## Drosophila melanogaster Pfdn6, Probable prefoldin subunit 6

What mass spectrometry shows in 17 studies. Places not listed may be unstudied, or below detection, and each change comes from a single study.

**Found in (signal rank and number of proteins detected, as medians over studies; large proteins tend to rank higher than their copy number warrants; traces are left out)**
embryo [no. 410 of 1600 (1 study)]
preblastoderm embryo extract [no. 560 of 2500 (1 study)]
S2 cells (Drosophila melanogaster with Cricket paralysis virus) [no. 490 of 1400 (1 study)]
S2 cells [no. 500 of 1400 (1 study)]
testis [no. 1100 of 5700 (1 study)]
larva [no. 1500 of 5100 (2 studies, 1100 to 1900)]
S2R+ cells [no. 1600 of 4200 (1 study)]
whole body [no. 1700 of 4900 (2 studies, 1200 to 2200)]
prepupa [no. 2300 of 6900 (1 study)]
midgut [no. 1600 of 2400 (1 study)]
head [no. 2400 of 4600 (4 studies, 390 to 2500)]

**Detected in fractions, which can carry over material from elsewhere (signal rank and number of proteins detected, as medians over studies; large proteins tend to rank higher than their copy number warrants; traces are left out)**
L2-4 cells, cytoplasm [no. 260 of 3300 (1 study)]
L2-4 cells, membranes [no. 580 of 3900 (1 study)]
L2-4 cells, soluble nuclear extract [no. 860 of 3800 (1 study)]
L2-4 cells, chromatin [no. 970 of 3400 (1 study)]

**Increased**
indirect flight muscles of adult Drosophila melanogaster | salm knockdown vs wild type | 1.6x (n=2)

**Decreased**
fat body of third instar Drosophila melanogaster larvae | POLγ exonuclease-deficient mtDNA mutator vs tamas wild-type control | 1.6x (n=4)
Drosophila S2R+ cells | Fl(2)d knockdown vs lacZ control knockdown | 1.8x (n=4)

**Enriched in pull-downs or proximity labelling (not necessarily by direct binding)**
anti-GFP pull-downs from salivary glands of third instar Drosophila melanogaster larvae | MIM-Emerald pull-down vs yw control pull-down | 3.9x (n=4)

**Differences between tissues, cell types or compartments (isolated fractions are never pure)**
Drosophila melanogaster | jump muscle vs flight muscle | 2.4x higher (n=2)

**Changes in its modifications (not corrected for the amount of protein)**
K69 SUMOylation (diGly remnant on lysine) (Q9VW56): ovaries of adult Drosophila melanogaster, Ni-affinity purified and K-GG enriched | 6xHis-SUMO-TR pull-down vs wild-type control pull-down | quantified only in His-SUMO (n=3)